Title: gpdA1, Anaerobic glycerol-3-phosphate dehydrogenase subunit A1 in Haloferax volcanii

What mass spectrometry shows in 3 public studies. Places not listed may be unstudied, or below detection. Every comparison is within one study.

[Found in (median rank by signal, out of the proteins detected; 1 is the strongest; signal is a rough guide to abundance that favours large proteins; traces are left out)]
cultured cells: no. 420 of 2100 (2 studies, 260 to 590)

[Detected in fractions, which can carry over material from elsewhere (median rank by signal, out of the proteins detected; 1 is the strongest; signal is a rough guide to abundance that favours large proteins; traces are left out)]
cultured cells, membranes: no. 210 of 2200 (1 study)
cultured cells, soluble fraction: no. 610 of 2200 (1 study)